== T23J7.130 Aldose 1-epimerase in Arabidopsis thaliana ==

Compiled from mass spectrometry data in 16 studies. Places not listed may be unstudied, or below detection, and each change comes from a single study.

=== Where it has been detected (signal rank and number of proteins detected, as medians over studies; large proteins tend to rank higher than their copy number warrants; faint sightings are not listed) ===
mature pollen	no. 620 of 3700 (1 study)
leaf	no. 560 of 1700 (5 studies, 450 to 890)
leaf trichomes	no. 440 of 940 (1 study)
seedling	no. 1100 of 3100 (5 studies, 870 to 2300)
rosette	no. 990 of 1600 (1 study)
seed	no. 3000 of 7800 (1 study)

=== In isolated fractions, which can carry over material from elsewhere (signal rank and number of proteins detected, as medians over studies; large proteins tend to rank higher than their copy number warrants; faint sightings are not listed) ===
leaf nuclei, nuclear extract	no. 42 of 1600 (1 study)
seed, monosomes	no. 1500 of 6300 (1 study)
seed, polysomes	no. 1500 of 5300 (1 study)

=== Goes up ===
leaves of Arabidopsis thaliana | amiNAA10 knockdown vs wild type | 1.9× (n=3)
seeds of Arabidopsis thaliana accession Col-0 | imbibed (48 h) vs after-ripened seeds, monosomal fraction | 3.4× (n=3)
seeds of Arabidopsis thaliana accession Cvi-0 | imbibed (48 h) vs after-ripened seeds, monosomal fraction | 5.5× (n=3)
whole Arabidopsis thaliana plants | var1-1 mutant vs wild type, under cold stress at 12 °C | 1.7× (n=3)

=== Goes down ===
rof1 rof2 double mutant Arabidopsis thaliana seedlings vs wild-type Arabidopsis thaliana seedlings | rof1 rof2 double mutant vs wild type, both at 22 °C | quantified only in WT control (n=3)
rof2 mutant Arabidopsis thaliana seedlings vs wild-type Arabidopsis thaliana seedlings | rof2 mutant vs wild type, both after heat acclimation at 37 °C | quantified only in WT heat (n=3)